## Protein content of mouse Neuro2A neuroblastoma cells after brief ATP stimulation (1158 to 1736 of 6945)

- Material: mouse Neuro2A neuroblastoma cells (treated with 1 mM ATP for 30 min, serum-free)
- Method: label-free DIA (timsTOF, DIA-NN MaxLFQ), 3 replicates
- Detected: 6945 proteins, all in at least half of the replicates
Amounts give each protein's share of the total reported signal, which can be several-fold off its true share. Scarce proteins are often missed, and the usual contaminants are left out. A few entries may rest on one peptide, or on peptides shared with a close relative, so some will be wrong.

Thoc2: 160 ppm; Esyt1: 160 ppm; Kifc1: 160 ppm; Actr3: 160 ppm; Eci1: 160 ppm; Ociad1: 160 ppm; Polr2c: 160 ppm; Hmox2: 160 ppm; Sfxn1: 160 ppm.
Ptpn11: 160 ppm; Tmem109: 160 ppm; Emc7: 160 ppm; Ezr: 160 ppm; Gnl3l: 160 ppm; Znf207: 160 ppm; Snrnp40: 160 ppm; U2surp: 160 ppm; Anp32e: 160 ppm.
Psmg1: 160 ppm; Faf2: 160 ppm; Nup107: 160 ppm; Pcnp: 160 ppm; Me2: 160 ppm; Gemin5: 160 ppm; Gtf2i: 160 ppm; Srsf4: 160 ppm; Agfg1: 160 ppm.
Derl1: 160 ppm; Ppp6c: 160 ppm; Srpra: 160 ppm; Ssbp1: 160 ppm; Psme2: 160 ppm; Emc2: 160 ppm; Yars2: 160 ppm; Kdm1a: 160 ppm; Mtx2: 160 ppm.
Luc7l2: 160 ppm; Cat: 160 ppm; Arpc5l: 160 ppm; Nup42: 160 ppm; Mrps27: 160 ppm; Bysl: 160 ppm; Rad23b: 160 ppm; Mtch2: 160 ppm; Apmap: 160 ppm.
Pnpt1: 150 ppm; Ilk: 150 ppm; Rnh1: 150 ppm; Prdx5: 150 ppm; Gnao1: 150 ppm; Dnm1: 150 ppm; Fip1l1: 150 ppm; Cisd2: 150 ppm; Akap12: 150 ppm.
Dnaja3: 150 ppm; Usp9x: 150 ppm; Rrp9: 150 ppm; Mrps30: 150 ppm; Imp3: 150 ppm; Get4: 150 ppm; Plcxd3: 150 ppm; Dimt1: 150 ppm; Cept1: 150 ppm.
Prpf40a: 150 ppm; Ppp1r10: 150 ppm; Ccdc124: 150 ppm; Cmss1: 150 ppm; Smarca4: 150 ppm; Hdgf: 150 ppm; Klc1: 150 ppm; Atp5f1e: 150 ppm; Syngr2: 150 ppm.
Cbr1: 150 ppm; Ddx39a: 150 ppm; Apoo: 150 ppm; Rfc2: 150 ppm; Hacd3: 150 ppm; Atp6v1h: 150 ppm; Noc2l: 150 ppm; Lsm2: 150 ppm; Cdk11b: 150 ppm.
Huwe1: 150 ppm; Sec11a: 150 ppm; Xpot: 150 ppm; Edf1: 150 ppm; Hpf1: 150 ppm; Ybx1: 150 ppm; Nifk: 150 ppm; Sugt1: 150 ppm; Pds5b: 150 ppm.
Tomm20: 150 ppm; Rrp7a: 150 ppm; Pdcd6ip: 150 ppm; Ubtf: 150 ppm; Prpf6: 150 ppm; Frg1: 150 ppm; Actr1b: 150 ppm; Ndufs8: 150 ppm; Cox6c: 150 ppm.
Rrm1: 150 ppm; Pcbd1: 150 ppm; Gna13: 150 ppm; Ubqln1: 150 ppm; Tbl3: 150 ppm; Txndc17: 150 ppm; Glud1: 150 ppm; Bud31: 150 ppm; Echs1: 150 ppm.
Eef1e1: 150 ppm; Ddx50: 150 ppm; Wdr46: 150 ppm; Mta2: 150 ppm; Mt-Cyb: 150 ppm; Fis1: 150 ppm; Srrt: 150 ppm; Gnai2: 150 ppm; Coq7: 140 ppm.
Cops6: 140 ppm; Rrp12: 140 ppm; Pdxk: 140 ppm; Pdxp: 140 ppm; Sec62: 140 ppm; Ppa2: 140 ppm; Ccar2: 140 ppm; Mrps34: 140 ppm; Psmf1: 140 ppm.
Stxbp1: 140 ppm; Tmx1: 140 ppm; Acsl3: 140 ppm; Spag7: 140 ppm; Smc3: 140 ppm; Mlkl: 140 ppm; Cox5a: 140 ppm; Septin11: 140 ppm; Cbx5: 140 ppm.
Ube2m: 140 ppm; Cluh: 140 ppm; Ahctf1: 140 ppm; Mrps6: 140 ppm; Smc2: 140 ppm; Utp18: 140 ppm; Wdr75: 140 ppm; Ddx52: 140 ppm; Dsp: 140 ppm.
Osbpl8: 140 ppm; Ndufv2: 140 ppm; Vmp1: 140 ppm; Yipf5: 140 ppm; Hcfc1: 140 ppm; Emd: 140 ppm; Tmx3: 140 ppm; Psmd4: 140 ppm; Ppih: 140 ppm.
Mrpl12: 140 ppm; Tjp1: 140 ppm; Ubr4: 140 ppm; Atp6v1g1: 140 ppm; Nup54: 140 ppm; Cab39: 140 ppm; Slc16a1: 140 ppm; Lnpep: 140 ppm; Ppm1g: 140 ppm.
Plrg1: 140 ppm; Tpd52l2: 140 ppm; Snx6: 140 ppm; Jagn1: 140 ppm; Gclc: 140 ppm; Tra2b: 140 ppm; Idi1: 140 ppm; Nucb2: 140 ppm; Srp14: 140 ppm.
Acat2: 140 ppm; Gdpd1: 140 ppm; Mki67: 140 ppm; Pi16: 140 ppm; Them6: 140 ppm; Atp6v0d1: 140 ppm; Eml6: 140 ppm, found in 2 of 3; Tubal3: 140 ppm; Impa1: 140 ppm.
Lmf2: 140 ppm; Polb: 140 ppm; Pbk: 140 ppm; Shmt1: 140 ppm; Hdhd2: 140 ppm; Rprd1b: 140 ppm; Mrpl46: 140 ppm; Raver1: 140 ppm; P4ha1: 130 ppm.
Ddx42: 130 ppm; Sqstm1: 130 ppm; Csnk2b: 130 ppm; Gnl3: 130 ppm; Fam50a: 130 ppm; Wdr3: 130 ppm; Arf6: 130 ppm; Glrx5: 130 ppm; Zfr: 130 ppm.
Tcerg1: 130 ppm; Coq9: 130 ppm; Nudt16l1: 130 ppm; Ptrh2: 130 ppm; Ssr3: 130 ppm; Vps45: 130 ppm; Pcm1: 130 ppm; Dnaaf5: 130 ppm; Ap3d1: 130 ppm.
Gphn: 130 ppm; Nt5c3b: 130 ppm; Stub1: 130 ppm; Scarb2: 130 ppm; Emg1: 130 ppm; Copg2: 130 ppm; Ndufb6: 130 ppm; Sec23b: 130 ppm; Pdcd6: 130 ppm.
Cap1: 130 ppm; Nckap1: 130 ppm; Xpo5: 130 ppm; Mia3: 130 ppm; Nova1: 130 ppm; Synj2bp: 130 ppm; Ndufb10: 130 ppm; Fnta: 130 ppm; Xrn2: 130 ppm.
RO60: 130 ppm; Sf1: 130 ppm; Fhl3: 130 ppm; Hdlbp: 130 ppm; Ddx19a: 130 ppm; Sdr39u1: 130 ppm; Pld3: 130 ppm; Txndc9: 130 ppm; Atp6v0a1: 130 ppm.
Aqr: 130 ppm; Gtpbp1: 130 ppm; Pex14: 130 ppm; Mrps22: 130 ppm; Gnl2: 130 ppm; Tcof1: 130 ppm; Ccar1: 130 ppm; Pds5a: 130 ppm; Pgm1: 130 ppm.
Gna11: 130 ppm; Dnajb11: 130 ppm; Xrcc5: 130 ppm; Mfsd10: 130 ppm; Coro1a: 130 ppm; Acaca: 130 ppm; Ina: 130 ppm; Ptms: 130 ppm; Rbm28: 130 ppm.
Srrm1: 130 ppm; Zc3h15: 130 ppm; Camk2d: 130 ppm; Scrn2: 130 ppm; Abcf3: 130 ppm; Cbx1: 130 ppm; Ncoa5: 130 ppm; Aarsd1: 130 ppm; Smc4: 120 ppm.
Ncapg2: 120 ppm; Nup155: 120 ppm; Paf1: 120 ppm; Slc7a14: 120 ppm; Arglu1: 120 ppm; Gaa: 120 ppm; Metap1: 120 ppm; Napa: 120 ppm; Utp15: 120 ppm.
Slc25a33: 120 ppm; Rbmxl1: 120 ppm; Oxsr1: 120 ppm; Bccip: 120 ppm; Dhcr7: 120 ppm; Mov10: 120 ppm; Abcd3: 120 ppm; Ppp1cc: 120 ppm; Kif15: 120 ppm.
Rab3d: 120 ppm; Prkag1: 120 ppm; Nup98: 120 ppm; Gstm1: 120 ppm; Ythdf2: 120 ppm; Polr2a: 120 ppm; Prpsap2: 120 ppm; Mrps23: 120 ppm; Lypla1: 120 ppm.
Naa15: 120 ppm; Fbxo2: 120 ppm; Qdpr: 120 ppm; Pithd1: 120 ppm; Sae1: 120 ppm; Adpgk: 120 ppm; Chp1: 120 ppm; Ubap2l: 120 ppm; Aacs: 120 ppm.
Znf326: 120 ppm; Mrpl41: 120 ppm; Lasp1: 120 ppm; Supv3l1: 120 ppm; Ampd2: 120 ppm; Acadvl: 120 ppm; Atp6v1c1: 120 ppm; Arpp19: 120 ppm; Pycr2: 120 ppm.
Grb2: 120 ppm; Micos13: 120 ppm; Pc: 120 ppm; Mtx1: 120 ppm; Lrrc40: 120 ppm; Phox2a: 120 ppm; Gss: 120 ppm; Cul2: 120 ppm; Dnajc8: 120 ppm.
Mrps5: 120 ppm; Prkacb: 120 ppm; Fkbp11: 120 ppm; Vps25: 120 ppm; M6pr: 120 ppm; Lsg1: 120 ppm; Eif2b1: 120 ppm; Prrc2c: 120 ppm; Ube2c: 120 ppm.
Nxf1: 120 ppm; Aip: 120 ppm; Pym1: 120 ppm; Ncstn: 120 ppm; Tmem214: 120 ppm; Timm22: 120 ppm; Emc6: 120 ppm; Nup160: 120 ppm; Nup214: 120 ppm.
Nol11: 120 ppm; Spats2: 120 ppm; Clns1a: 120 ppm; Pgp: 120 ppm; Tm9sf4: 120 ppm; Prkaca: 120 ppm; Ddx17: 120 ppm; Klhdc4: 120 ppm; Mrpl9: 120 ppm.
Ndufs2: 120 ppm; Elp1: 120 ppm; Cope: 120 ppm; Ebna1bp2: 120 ppm; Cyfip1: 120 ppm; Praf2: 120 ppm; Rsl24d1: 120 ppm; Dhx36: 120 ppm; Phf5a: 120 ppm.
Prkab1: 120 ppm; Rnf2: 110 ppm; Mvd: 110 ppm; Acot9: 110 ppm; Rtn4ip1: 110 ppm; Timm17a: 110 ppm; Arhgef2: 110 ppm; Cops8: 110 ppm; Ptgs1: 110 ppm.
Polr1e: 110 ppm; Mtch1: 110 ppm; Samhd1: 110 ppm; Lmnb2: 110 ppm; Mrpl37: 110 ppm; Mrps12: 110 ppm; Agps: 110 ppm; Gstm5: 110 ppm; Ubl4a: 110 ppm.
Mtnd4: 110 ppm; Arl8a: 110 ppm; Uhrf1: 110 ppm; Ube3a: 110 ppm; Pbrm1: 110 ppm; Ube4b: 110 ppm; Mrpl21: 110 ppm; Scrn1: 110 ppm; Plp2: 110 ppm.
Mad2l1: 110 ppm; Ehd1: 110 ppm; Zpr1: 110 ppm; Nip7: 110 ppm; Ash2l: 110 ppm; Prpf31: 110 ppm; Exosc9: 110 ppm; Sucla2: 110 ppm; Cand2: 110 ppm.
Csnk2a2: 110 ppm; Cast: 110 ppm; Memo1: 110 ppm; Acbd3: 110 ppm; Vma21: 110 ppm; Snrpa: 110 ppm; Ahsa2: 110 ppm; Fech: 110 ppm; Gstz1: 110 ppm.
Smarcd1: 110 ppm; Diexf: 110 ppm; Rrp15: 110 ppm; Thoc1: 110 ppm; Trmt112: 110 ppm; Far1: 110 ppm; Surf6: 110 ppm; Hat1: 110 ppm; Nae1: 110 ppm.
Ppp1r8: 110 ppm; Fkbp8: 110 ppm; Nudcd2: 110 ppm; Cdk2: 110 ppm; Bcl2l13: 110 ppm; Ermp1: 110 ppm; Chordc1: 110 ppm; Nvl: 110 ppm; Ncapd2: 110 ppm.
Mrpl4: 110 ppm; Mrpl23: 110 ppm; Ppme1: 110 ppm; Pfdn6: 110 ppm; Clta: 110 ppm; Txndc5: 110 ppm; Pdxdc1: 110 ppm; Mtatp6: 110 ppm; Rab9a: 110 ppm.
Nle1: 110 ppm; Mtap: 110 ppm; Nup35: 110 ppm; Tmem126a: 110 ppm; Pelp1: 110 ppm; H2-K1: 110 ppm; Sf3b4: 110 ppm; Mrpl39: 110 ppm; Cenpv: 110 ppm.
Cds2: 110 ppm; Ktn1: 110 ppm; Mcts1: 110 ppm; Aaas: 110 ppm; Cpt1a: 110 ppm; Usp39: 110 ppm; Cndp2: 110 ppm; Ralgapb: 110 ppm; Retreg3: 110 ppm.
Lin28a: 110 ppm; Rpp38: 110 ppm; Ttn: 110 ppm; Rbm34: 110 ppm; Map1lc3a: 110 ppm; Dhrs7b: 110 ppm; Tbl2: 100 ppm; Mrpl30: 100 ppm; Eif2b5: 100 ppm.
Tram1: 100 ppm; Ngdn: 100 ppm; Usp47: 100 ppm; Grsf1: 100 ppm; Asz1: 100 ppm; Mpst: 100 ppm; Mrps11: 100 ppm; Gale: 100 ppm; Kif5b: 100 ppm.
Xab2: 100 ppm; Erbin: 100 ppm; Uck2: 100 ppm; Rhot1: 100 ppm; Fxr2: 100 ppm; Rbm17: 100 ppm; Nln: 100 ppm; Mcat: 100 ppm; Erp44: 100 ppm.
Lancl1: 100 ppm; Asah1: 100 ppm; Wdr61: 100 ppm; Pdlim5: 100 ppm; Sart3: 100 ppm; Cul5: 100 ppm; Tagln3: 100 ppm; Ddx24: 100 ppm; Tor1aip1: 100 ppm.
Septin5: 100 ppm; Smarce1: 100 ppm; Ndufs7: 100 ppm; Arpc1a: 100 ppm; Ctsb: 100 ppm; Wipf3: 100 ppm; Ap1b1: 100 ppm; Irs2: 100 ppm; Ddi2: 100 ppm.
Poglut2: 100 ppm; Akr1b7: 100 ppm; Rcn3: 100 ppm; Gpx1: 100 ppm; Numa1: 100 ppm; Rufy3: 100 ppm; Hsdl1: 100 ppm; As3mt: 100 ppm; Dbt: 100 ppm.
Rrp1: 100 ppm; Mrpl47: 100 ppm; Cers5: 100 ppm; Noc4l: 100 ppm; Ddah2: 100 ppm; Rbm22: 100 ppm; Ap3m1: 100 ppm; Septin8: 100 ppm; Snx1: 100 ppm.
Rfc3: 100 ppm; Scg2: 100 ppm; Mrps17: 100 ppm; Lman1: 100 ppm; Larp4b: 100 ppm; Maged1: 100 ppm; Surf2: 100 ppm; Ube2h: 100 ppm; Slc38a1: 100 ppm.
Tm9sf3: 100 ppm; Exosc2: 100 ppm; Coq6: 100 ppm; Krr1: 100 ppm; Ppp2r5c: 99 ppm; Ddx56: 99 ppm; Cfap410: 99 ppm; Fam91a1: 99 ppm; Ipo9: 99 ppm.
Gtf2e1: 99 ppm; Spata5: 99 ppm; Impdh1: 99 ppm; Son: 99 ppm; Lmf1: 99 ppm; Nup188: 99 ppm; Polr2b: 99 ppm; Nup62: 99 ppm; Ube2z: 99 ppm.
Map7d2: 99 ppm; Rbms1: 98 ppm; Erh: 98 ppm; Letmd1: 98 ppm; Mphosph10: 98 ppm; Decr1: 98 ppm; Mak16: 98 ppm; Uqcc2: 98 ppm; Csnk1a1: 98 ppm.
Htra2: 98 ppm; Mrps2: 98 ppm; Ift140: 98 ppm; Rnpep: 97 ppm; Anxa2: 97 ppm; Thoc3: 97 ppm; Ppp1r9b: 97 ppm; Snrpc: 97 ppm; Tp53bp1: 97 ppm.
Chmp4b: 97 ppm; Plbd2: 97 ppm; Trip13: 97 ppm; Sephs1: 97 ppm; Xpo4: 97 ppm; Atxn2: 97 ppm; Cstf2: 97 ppm; Nop53: 97 ppm; Ubxn1: 97 ppm.
Dpp3: 97 ppm; Ctsz: 97 ppm; Coq5: 97 ppm; Ddx46: 97 ppm; Pcyox1l: 97 ppm; Ndufa12: 97 ppm; Nup133: 97 ppm; Nsa2: 97 ppm; Gatad2a: 96 ppm.
Rpp30: 96 ppm; Wdr5: 96 ppm; Pgs1: 96 ppm; Naa20: 96 ppm; Ppwd1: 96 ppm; Cul4a: 96 ppm; Usp15: 96 ppm; Ethe1: 96 ppm; Exosc10: 96 ppm.
Znhit6: 96 ppm; Mrps15: 96 ppm; Eif4g3: 96 ppm.